Ppara Peroxisome proliferator-activated receptor alpha in Mus musculus

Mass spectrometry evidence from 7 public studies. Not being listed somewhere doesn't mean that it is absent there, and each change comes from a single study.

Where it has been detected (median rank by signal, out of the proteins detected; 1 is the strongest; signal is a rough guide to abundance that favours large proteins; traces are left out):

  liver [#5800 of 8600 (4 studies, 5200 to 6100)]

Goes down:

  livers of adult female mice after 24 h fasting; hepatocyte Tsc1 knockout with RagA GTP vs wild type: 1.3x (n=4)
  liver of mice; liver-specific Lonp1 knockout vs wild type: 2x (n=3)

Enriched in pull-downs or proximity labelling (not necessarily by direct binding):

  chromatin immunoprecipitates from formaldehyde-crosslinked liver of C57BL/6N mice; PROX1 pull-down vs IgG control: 4.7x (n=4)
  anti-PROX1 and control IgG chromatin pull-downs from crosslinked nuclear extracts of liver of adult C57BL/6N mice; PROX1 pull-down vs control IgG: quantified only in PROX1 (n=4)